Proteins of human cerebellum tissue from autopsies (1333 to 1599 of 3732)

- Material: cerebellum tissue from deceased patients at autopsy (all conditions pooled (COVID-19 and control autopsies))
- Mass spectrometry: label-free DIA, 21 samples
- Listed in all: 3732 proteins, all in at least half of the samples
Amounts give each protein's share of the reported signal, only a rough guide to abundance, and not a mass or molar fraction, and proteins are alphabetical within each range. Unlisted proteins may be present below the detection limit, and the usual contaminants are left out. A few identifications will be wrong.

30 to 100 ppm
Phosphatidylserine lipase ABHD16A (ABHD16A); Medium-chain specific acyl-CoA dehydrogenase, mitochondrial (ACADM); Short/branched chain specific acyl-CoA dehydrogenase, mitochondrial (ACADSB); Actin-like protein 6B (ACTL6B); ADP-ribosylhydrolase ARH3 (ADPRS); 1-acyl-sn-glycerol-3-phosphate acyltransferase gamma (AGPAT3); Delta-aminolevulinic acid dehydratase (ALAD); Anillin (ANLN); Acidic leucine-rich nuclear phosphoprotein 32 family member E (ANP32E); Annexin A11 (ANXA11).
DCC-interacting protein 13-beta (APPL2); Rho GTPase-activating protein 1 (ARHGAP1); Rho guanine nucleotide exchange factor 33 (ARHGEF33); Acid ceramidase (ASAH1); Probable bifunctional dTTP/UTP pyrophosphatase/methyltransferase protein (ASMTL); Bifunctional purine biosynthesis protein ATIC (ATIC); ATP synthase peripheral stalk subunit F6, mitochondrial (ATP5PF); Probable phospholipid-transporting ATPase IIA (ATP9A); 2-oxoisovalerate dehydrogenase subunit alpha, mitochondrial (BCKDHA); UPF0696 protein C11orf68 (C11orf68).
Complement C4-A (C4A/C4B); Carbonic anhydrase 7 (CA7); Peripheral plasma membrane protein CASK (CASK); Cell division cycle 5-like protein (CDC5L); Centrosomal protein of 76 kDa (CEP76); Choline dehydrogenase, mitochondrial (CHDH); Beta-chimaerin (CHN2); Cysteine and histidine-rich domain-containing protein 1 (CHORDC1); CLIP-associating protein 2 (CLASP2); C-type lectin domain family 2 member L (CLEC2L).
Calsyntenin-1 (CLSTN1); Clathrin light chain B (CLTB); UMP-CMP kinase (CMPK1); Protein canopy homolog 2 (CNPY2); Bifunctional coenzyme A synthase (COASY); Collagen alpha-1(IV) chain (COL4A1); Collagen alpha-2(VI) chain (COL6A2); Coatomer subunit beta' (COPB2); COP9 signalosome complex subunit 4 (COPS4); COP9 signalosome complex subunit 5 (COPS5).
Atypical kinase COQ8A, mitochondrial (COQ8A); Ceruloplasmin (CP); Cleavage and polyadenylation specificity factor subunit 6 (CPSF6); Cleavage and polyadenylation specificity factor subunit 7 (CPSF7); Adapter molecule crk (CRK); Alpha-crystallin B chain (CRYAB); Cullin-5 (CUL5); Plasma membrane ascorbate-dependent reductase CYBRD1 (CYBRD1); Serine/threonine-protein kinase DCLK1 (DCLK1); Dynactin subunit 2 (DCTN2).
Dynactin subunit 6 (DCTN6); Probable ATP-dependent RNA helicase DDX5 (DDX5); Disks large homolog 1 (DLG1); Dynamin-2 (DNM2); Dipeptidyl peptidase 2 (DPP7); Deoxyuridine 5'-triphosphate nucleotidohydrolase, mitochondrial (DUT); Cytoplasmic dynein 1 light intermediate chain 2 (DYNC1LI2); Dynein light chain 2, cytoplasmic (DYNLL2); Endothelial differentiation-related factor 1 (EDF1); Eukaryotic translation initiation factor 1A, X-chromosomal (EIF1AX).
Translation initiation factor eIF2B subunit alpha (EIF2B1); Eukaryotic translation initiation factor 3 subunit L (EIF3L); Eukaryotic translation initiation factor 4E (EIF4E); Eukaryotic translation initiation factor 4 gamma 1 (EIF4G1); Eukaryotic translation initiation factor 4 gamma 2 (EIF4G2); Eukaryotic translation initiation factor 4H (EIF4H); EARP and GARP complex-interacting protein 1 (EIPR1); ELAV-like protein 3 (ELAVL3); Echinoderm microtubule-associated protein-like 2 (EML2); ERO1-like protein alpha (ERO1A).
Extended synaptotagmin-2 (ESYT2); RNA-binding protein EWS (EWSR1); FAS-associated factor 2 (FAF2); Soluble lamin-associated protein of 75 kDa (FAM169A); FERM, ARHGEF and pleckstrin domain-containing protein 1 (FARP1); Peptidyl-prolyl cis-trans isomerase FKBP8 (FKBP8); RNA-binding protein FUS (FUS); FXYD domain-containing ion transport regulator 6 (FXYD6); Gamma-aminobutyric acid receptor subunit beta-1 (GABRB1/GABRB3/GABRB2); Glutaryl-CoA dehydrogenase, mitochondrial (GCDH).
Elongation factor G, mitochondrial (GFM1); Glutamine--fructose-6-phosphate aminotransferase [isomerizing] 1 (GFPT1); Glutathione hydrolase 7 (GGT7); Golgi apparatus protein 1 (GLG1); Glutamate receptor 4 (GRIA4); Glycogen synthase kinase-3 alpha (GSK3A); Glutathione synthetase (GSS); General transcription factor II-I (GTF2I); Histone H2B type 1-D (H2BC5); Host cell factor 1 (HCFC1).
Histone deacetylase 1 (HDAC1/HDAC2); Haloacid dehalogenase-like hydrolase domain-containing protein 2 (HDHD2); Hepatocyte growth factor-regulated tyrosine kinase substrate (HGS); Signal peptide peptidase (HM13); Heterogeneous nuclear ribonucleoprotein D-like (HNRNPDL); Heterogeneous nuclear ribonucleoprotein U-like protein 1 (HNRNPUL1); Hippocalcin-like protein 4 (HPCAL4); 11-beta-hydroxysteroid dehydrogenase 1 (HSD11B1); Very-long-chain 3-oxoacyl-CoA reductase (HSD17B12); Heat shock-related 70 kDa protein 2 (HSPA2).
Basement membrane-specific heparan sulfate proteoglycan core protein (HSPG2); Heat shock protein 105 kDa (HSPH1); Huntingtin (HTT); Iron-sulfur cluster assembly factor IBA57, mitochondrial (IBA57); Protein turtle homolog B (IGSF9B); Inositol polyphosphate 1-phosphatase (INPP1); IQ motif and SEC7 domain-containing protein 2 (IQSEC2); Junctional adhesion molecule B (JAM2); Junctional adhesion molecule C (JAM3); Voltage-gated potassium channel KCNC1 (KCNC1).
BTB/POZ domain-containing protein KCTD8 (KCTD8); Far upstream element-binding protein 2 (KHSRP); Kinesin-like protein KIF1A (KIF1A); Kinesin-1 heavy chain (KIF5B); Kinesin light chain 1 (KLC1); Kinectin (KTN1); Leucine-rich glioma-inactivated protein 1 (LGI1); Lethal(2) giant larvae protein homolog 1 (LLGL1); Vesicular integral-membrane protein VIP36 (LMAN2); Lysophospholipase-like protein 1 (LYPLAL1).
Microtubule-actin cross-linking factor 1, isoforms 1/2/3/4/5 (MACF1); Microtubule-associated protein 4 (MAP4); Mitogen-activated protein kinase kinase kinase kinase 4 (MAP4K4/MINK1/TNIK); Methionine adenosyltransferase 2 subunit beta (MAT2B); Membrane-bound acylglycerophosphatidylinositol O-acyltransferase MBOAT7 (MBOAT7); NADP-dependent malic enzyme, mitochondrial (ME3); Major facilitator superfamily domain-containing protein 4A (MFSD4A); Ubiquitin carboxyl-terminal hydrolase MINDY-3 (MINDY3); Membrane protein MLC1 (MLC1); 55 kDa erythrocyte membrane protein (MPP1).
NADH-ubiquinone oxidoreductase chain 1 (MT-ND1); Myotrophin (MTPN); Myeloid-associated differentiation marker (MYADM); Myelin expression factor 2 (MYEF2); Myosin light chain 1/3, skeletal muscle isoform (MYL1); Unconventional myosin-Ic (MYO1C); Unconventional myosin-VI (MYO6); N-acetyl-D-glucosamine kinase (NAGK); Cytoplasmic protein NCK2 (NCK2); NADH dehydrogenase [ubiquinone] 1 alpha subcomplex subunit 5 (NDUFA5).
NADH dehydrogenase [ubiquinone] 1 beta subcomplex subunit 1 (NDUFB1); NADH dehydrogenase [ubiquinone] 1 beta subcomplex subunit 9 (NDUFB9); Deaminated glutathione amidase (NIT1); Neuronal pentraxin-1 (NPTX1); Ribosyldihydronicotinamide dehydrogenase [quinone] (NQO2); Neurexin-3 (NRXN3); 5'-nucleotidase (NT5E); NudC domain-containing protein 1 (NUDCD1); Nuclear mitotic apparatus protein 1 (NUMA1); Nuclear pore complex protein Nup93 (NUP93).
Oxidation resistance protein 1 (OXR1); Serine/threonine-protein kinase PAK 1 (PAK1); Protein PALS2 (PALS2); Pre-B-cell leukemia transcription factor-interacting protein 1 (PBXIP1); Protocadherin-1 (PCDH1); Protein piccolo (PCLO); 2',5'-phosphodiesterase 12 (PDE12); Na(+)/H(+) exchange regulatory cofactor NHE-RF3 (PDZK1); Peflin (PEF1); Prefoldin subunit 2 (PFDN2).
ATP-dependent 6-phosphofructokinase, liver type (PFKL); 6-phosphogluconolactonase (PGLS); Glucose 1,6-bisphosphate synthase (PGM2L1); Phosphoacetylglucosamine mutase (PGM3); 1-phosphatidylinositol 4,5-bisphosphate phosphodiesterase delta-3 (PLCD3); Inactive phospholipase C-like protein 2 (PLCL2); Pleckstrin homology domain-containing family A member 6 (PLEKHA6); Plastin-3 (PLS3); Calcium-independent phospholipase A2-gamma (PNPLA8); Protein O-linked-mannose beta-1,4-N-acetylglucosaminyltransferase 2 (POMGNT2).
Serine/threonine-protein phosphatase PP1-gamma catalytic subunit (PPP1CC/PPP1CA/PPP1CB); PRA1 family protein 2 (PRAF2); Protein arginine N-methyltransferase 1 (PRMT1); Proteasome subunit beta type-3 (PSMB3); 26S proteasome regulatory subunit 6A (PSMC3); 26S proteasome non-ATPase regulatory subunit 11 (PSMD11); 26S proteasome non-ATPase regulatory subunit 12 (PSMD12); 26S proteasome non-ATPase regulatory subunit 13 (PSMD13); 26S proteasome non-ATPase regulatory subunit 2 (PSMD2); 26S proteasome non-ATPase regulatory subunit 6 (PSMD6).
26S proteasome non-ATPase regulatory subunit 8 (PSMD8); Phosphatidylserine synthase 2 (PTDSS2); Prostaglandin reductase 2 (PTGR2); Parvalbumin alpha (PVALB); Ras-related protein Rab-12 (RAB12); Ras-related protein Rab-39B (RAB39B); Ras-related protein Rab-3C (RAB3C); Ras-related protein Rab-4B (RAB4B); Ras-related protein Rab-8B (RAB8B); Ras-related protein Ral-A (RALA).
Ran GTPase-activating protein 1 (RANGAP1); RNA-binding protein 25 (RBM25); Reticulocalbin-1 (RCN1); Retinol dehydrogenase 14 (RDH14); ATP-dependent DNA helicase Q1 (RECQL); Regucalcin (RGN); GTP-binding protein Rheb (RHEB); Rho-related GTP-binding protein RhoG (RHOG); Regulating synaptic membrane exocytosis protein 1 (RIMS1); Rho-associated protein kinase 2 (ROCK2).
Protein rogdi homolog (ROGDI); Replication protein A 70 kDa DNA-binding subunit (RPA1); Large ribosomal subunit protein eL24 (RPL24); Large ribosomal subunit protein uL6 (RPL9); Small ribosomal subunit protein uS17 (RPS11); Small ribosomal subunit protein eS27 (RPS27/RPS27L); RUS family member 1 (RUSF1); SUMO-activating enzyme subunit 1 (SAE1); Scaffold attachment factor B1 (SAFB); Succinate dehydrogenase [ubiquinone] iron-sulfur subunit, mitochondrial (SDHB).
Protein transport protein Sec23A (SEC23A); Protein transport protein Sec24C (SEC24C); Splicing factor 3B subunit 2 (SF3B2); Endophilin-A3 (SH3GL3); Endophilin-B2 (SH3GLB2); Protein shisa-6 (SHISA6); Solute carrier family 12 member 2 (SLC12A2); Monocarboxylate transporter 1 (SLC16A1); Electrogenic aspartate/glutamate antiporter SLC25A13, mitochondrial (SLC25A13); Mitochondrial outer membrane protein SLC25A46 (SLC25A46).
Sodium- and chloride-dependent GABA transporter 3 (SLC6A11); Structural maintenance of chromosomes protein 1A (SMC1A); WD40 repeat-containing protein SMU1 (SMU1); U1 small nuclear ribonucleoprotein A (SNRPA); Sorting nexin-12 (SNX12); Protein SON (SON); C-Jun-amino-terminal kinase-interacting protein 4 (SPAG9); Testican-2 (SPOCK2); Serrate RNA effector molecule homolog (SRRT); Serine/arginine-rich splicing factor 6 (SRSF6).
Signal transducer and activator of transcription 5B (STAT5B); Sulfotransferase 1A1 (SULT1A1); Sulfite oxidase, mitochondrial (SUOX); Surfeit locus protein 4 (SURF4); Synaptotagmin-7 (SYT7); TBC1 domain family member 17 (TBC1D17); Tubulin-specific chaperone A (TBCA); Mitochondrial import inner membrane translocase subunit TIM44 (TIMM44); Triokinase/FMN cyclase (TKFC); Transmembrane emp24 domain-containing protein 2 (TMED2).
Transmembrane protein 43 (TMEM43); DNA topoisomerase 1 (TOP1); Tumor protein D52 (TPD52); Tripeptidyl-peptidase 2 (TPP2); Tumor protein p63-regulated gene 1-like protein (TPRG1L); Trafficking protein particle complex subunit 3 (TRAPPC3); Triple functional domain protein (TRIO); CCA tRNA nucleotidyltransferase 1, mitochondrial (TRNT1); Tubulin beta-2A chain (TUBB2A/TUBB2B); Ubiquitin-like modifier-activating enzyme 6 (UBA6).
Ubiquitin-associated and SH3 domain-containing protein B (UBASH3B); Ubiquitin-conjugating enzyme E2 K (UBE2K); Ubiquitin-conjugating enzyme E2 variant 2 (UBE2V2); E3 ubiquitin-protein ligase UBR4 (UBR4); UBX domain-containing protein 6 (UBXN6); E3 UFM1-protein ligase 1 (UFL1); Regulator of nonsense transcripts 1 (UPF1); Ubiquitin carboxyl-terminal hydrolase 14 (USP14); Vesicle-associated membrane protein 1 (VAMP1); Vacuolar protein sorting-associated protein 45 (VPS45).
Vacuolar protein sorting-associated protein 52 homolog (VPS52); Vacuolar protein sorting-associated protein VTA1 homolog (VTA1); WD repeat and FYVE domain-containing protein 1 (WDFY1); WD repeat-containing protein 44 (WDR44); Xaa-Pro aminopeptidase 1 (XPNPEP1); Exportin-7 (XPO7); BUB3-interacting and GLEBS motif-containing protein ZNF207 (ZNF207).